Canis lupus PI16 (Peptidase inhibitor 16) [F1PHS6]

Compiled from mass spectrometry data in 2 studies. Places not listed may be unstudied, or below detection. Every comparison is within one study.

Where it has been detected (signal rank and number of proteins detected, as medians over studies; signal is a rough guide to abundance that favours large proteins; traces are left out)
• cerebrospinal fluid; rank 130 of 1000 (1 study)
• mammary tumor; rank 620 of 2000 (1 study)

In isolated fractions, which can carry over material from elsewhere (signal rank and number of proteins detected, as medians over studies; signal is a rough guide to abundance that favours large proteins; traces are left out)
• cerebrospinal fluid, SEC fraction 5; rank 74 of 1200 (1 study)
• cerebrospinal fluid, depleted of abundant proteins; rank 91 of 1100 (1 study)
• cerebrospinal fluid, SEC fraction 4; rank 160 of 1100 (1 study)
• cerebrospinal fluid, extracellular vesicles; rank 240 of 1300 (1 study)

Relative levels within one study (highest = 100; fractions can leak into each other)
• fractions of cerebrospinal fluid: SEC fraction 5 100, depleted of abundant proteins 93, whole 56, SEC fraction 4 39, down to extracellular vesicles 22

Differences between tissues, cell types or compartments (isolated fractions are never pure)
• pooled cerebrospinal fluid from dogs; SEC fraction 3 (EV-enriched) vs intact CSF: 2.7× lower (n=3)
• pooled cerebrospinal fluid from dogs; SEC fraction 3 vs SEC fraction 5: 6.1× lower (n=3)